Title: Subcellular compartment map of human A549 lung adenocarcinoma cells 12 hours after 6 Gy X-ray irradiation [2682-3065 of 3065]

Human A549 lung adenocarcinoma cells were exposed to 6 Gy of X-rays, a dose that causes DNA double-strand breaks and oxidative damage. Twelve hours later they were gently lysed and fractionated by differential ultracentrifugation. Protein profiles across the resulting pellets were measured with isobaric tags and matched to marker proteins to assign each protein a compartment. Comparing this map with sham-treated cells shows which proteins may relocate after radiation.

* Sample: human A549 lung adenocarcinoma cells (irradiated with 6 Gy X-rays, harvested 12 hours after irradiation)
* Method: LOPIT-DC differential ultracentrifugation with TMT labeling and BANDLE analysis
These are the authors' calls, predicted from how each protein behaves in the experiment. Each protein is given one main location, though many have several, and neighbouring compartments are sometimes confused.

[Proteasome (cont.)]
* IARS1
* KARS1
* LRRC47
* LTN1
* LTV1
* MAF1
* MAP1B
* MAP1LC3B
* MAP1S
* MARS1
* NEMF
* NKAP; UniProt gives nucleus
* NOB1; UniProt gives nucleus
* OTUD6B
* PDAP1
* PDCD4
* PDCL3
* PHKB; UniProt gives cell membrane
* POLR3B
* POLR3E; UniProt gives nucleus
* PRPS1
* PRPS2
* PRPSAP1
* PRPSAP2
* PSMA1
* PSMA2
* PSMA3
* PSMA4
* PSMA5
* PSMA6
* PSMA7
* PSMB1
* PSMB2
* PSMB3
* PSMB4
* PSMB5
* PSMB6
* PSMB7
* PSMB9
* PSMC1
* PSMC2
* PSMC3
* PSMC4
* PSMC5
* PSMC6
* PSMD1
* PSMD11
* PSMD12
* PSMD13
* PSMD14
* PSMD2
* PSMD3
* PSMD4
* PSMD6
* PSMD7
* PSMD8
* PSME1
* PSME2
* PSME4
* PUS7; UniProt gives nucleus
* PYM1
* R3HDM4; UniProt gives nucleus
* RARS1
* RIOK1
* RIOK2
* RIOK3
* RNF10
* RNF213
* SBDS
* SMN1
* TARS3
* TCP1
* TPP2
* TRIP4
* TSR1; UniProt gives nucleus and nucleolus
* TTI2
* TUT7
* TXNDC9
* TXNL1
* UBR4
* UCHL5
* USP14
* USP16
* XIRP2; UniProt gives cell junction
* ZC3H4; UniProt gives chromosome
* ZFAND5
* ZNF622

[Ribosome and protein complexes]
* ABCF2
* AGTRAP
* ANKHD1
* ANKRD17
* ANKZF1
* ARHGEF2
* ASAP1
* ASAP2
* AVEN; UniProt gives endomembrane system
* BTF3
* BZW1
* BZW2
* C19orf53
* C8orf33
* CAMK2D; UniProt gives cell membrane and sarcolemma
* CAMK2G; UniProt gives sarcoplasmic reticulum membrane
* CAMSAP2
* CASC3
* CCDC124
* CCDC9
* CCNK; UniProt gives nucleus
* CCNT1; UniProt gives nucleus
* CD2AP
* CDK12; UniProt gives nucleus
* CEP170
* CEP350
* CEP43
* CHLSN; UniProt gives secreted
* CWF19L1
* DAGLB; UniProt gives cell membrane
* DAPK3
* DBR1; UniProt gives nucleus
* DCDC2
* DCP1A
* DCP1B
* DDX1
* DDX20
* DDX3X
* DDX3Y
* DDX6
* DHX36
* DHX57
* DNAAF10; UniProt gives dynein axonemal particle
* DNAJC2
* DRG1
* DYNC2I1
* EDC3
* EDC4
* EEF1A2; UniProt gives endoplasmic reticulum
* EEF1B2
* EEF1G
* EEF2
* EGLN1
* EIF2A
* EIF2AK2
* EIF2S1
* EIF2S2
* EIF2S3
* EIF4ENIF1
* EIF4G1
* EIF4G2
* ELMO1
* ELOA; UniProt gives nucleus
* EML3
* ERI1
* EWSR1
* FAM204A
* FARSA
* FARSB
* FAU
* FBXO45; UniProt gives secreted and postsynaptic cell membrane
* FKBP3; UniProt gives nucleus
* FLII
* FRG1
* GEMIN5
* GPATCH4
* GTPBP1
* HAUS2
* HERC2
* HSPA14
* IFRD1
* IFRD2
* KIF1C
* KIF5A
* LARP1
* LRCH3
* LSM14A
* LSM14B
* LUZP1
* MAP4
* MAP7
* MAP7D1
* MAP7D2
* MAP7D3
* MAP9
* MARK2
* MARK3
* MEIOC
* MEPCE; UniProt gives nucleus
* METAP1
* METAP2
* MID1
* MIOS; UniProt gives lysosome
* MMTAG2
* MOV10
* MTCL1
* MTCL2
* MTHFD1
* MTMR6
* MTMR9
* MTOR
* MTUS1
* MYCBP
* MYCBP2
* NAA25
* NAA30
* NAA35
* NAA40
* NAIP
* NAV3; UniProt gives nucleus
* NCAPD2
* NCAPG
* NCAPH
* NCOR2; UniProt gives nucleus
* NEDD1
* NELFA; UniProt gives nucleus
* NELFB; UniProt gives nucleus
* NELFCD; UniProt gives nucleus
* NELFE; UniProt gives nucleus and chromosome
* NF1; UniProt gives nucleus and nucleolus
* NFX1; UniProt gives nucleus
* NKIRAS2
* NMD3
* NMT1
* NMT2
* OARD1; UniProt gives nucleus and nucleoplasm
* OAS3
* OTUD4
* PA2G4
* PABPC4
* PARP4
* PATL1
* PELO
* POP7
* PPFIBP2
* PRKRA
* PRRC2A
* PRRC2B
* PURA; UniProt gives nucleus
* PURB; UniProt gives nucleus
* RACK1
* RALGAPA1
* RALGAPB
* RBM27
* RBM42
* RICTOR; UniProt gives cell membrane and endoplasmic reticulum
* RP9; UniProt gives nucleus
* RPAP3
* RPL10
* RPL10A
* RPL11
* RPL12
* RPL13
* RPL13A
* RPL14
* RPL15
* RPL17
* RPL18
* RPL18A
* RPL19
* RPL21
* RPL22
* RPL22L1
* RPL23
* RPL23A
* RPL24
* RPL26
* RPL26L1
* RPL27
* RPL27A
* RPL28
* RPL29
* RPL3
* RPL30
* RPL31
* RPL32
* RPL34
* RPL35
* RPL35A
* RPL36
* RPL36A
* RPL36AL
* RPL37
* RPL37A
* RPL38
* RPL4
* RPL5
* RPL6
* RPL7
* RPL7A
* RPL8
* RPL9
* RPLP0
* RPLP1
* RPLP2
* RPS10
* RPS11
* RPS12
* RPS13
* RPS14
* RPS15
* RPS15A
* RPS16
* RPS17
* RPS18
* RPS19
* RPS2
* RPS20
* RPS21
* RPS23
* RPS24
* RPS25
* RPS26
* RPS27
* RPS28
* RPS29
* RPS3
* RPS3A
* RPS4X
* RPS4Y1
* RPS5
* RPS6
* RPS7
* RPS8
* RPS9
* RPSA
* RTCB
* RTRAF
* SAMD9
* SEC31A
* SECISBP2; UniProt gives nucleus and mitochondrion
* SECISBP2L
* SERBP1
* SERINC1; UniProt gives endoplasmic reticulum
* SETD3
* SH3D19
* SH3KBP1
* SH3PXD2A
* SKIC2
* SKIC3
* SKIC8
* SMC2
* SMC4
* SMG1
* SMG8
* SMG9
* SPATS2
* SPATS2L
* SREK1IP1
* SRP14
* SRPK1
* SRPK2
* STAU1
* SYNGR2
* SZT2; UniProt gives lysosome and peroxisome
* TANC1; UniProt gives postsynaptic density
* TARBP2
* TCF25
* TEP1; UniProt gives nucleus and chromosome
* TMA16; UniProt gives nucleus
* TPT1
* TRIM25
* TRIM3
* TSPYL5
* TUBG1
* TUT4
* UPF2
* UPF3B
* UPP1
* URI1
* USP8
* UXT
* VAC14; UniProt gives endosome membrane and microsome membrane
* VPS52; UniProt gives Golgi and endosome membrane
* WASL
* WDR11
* WDR83
* WIPF1
* WIPF2
* XRN1
* YBX1
* YBX3
* YTHDC2
* ZC2HC1A
* ZC3H15
* ZCCHC17; UniProt gives nucleus and nucleolus
* ZMAT3; UniProt gives nucleus and nucleolus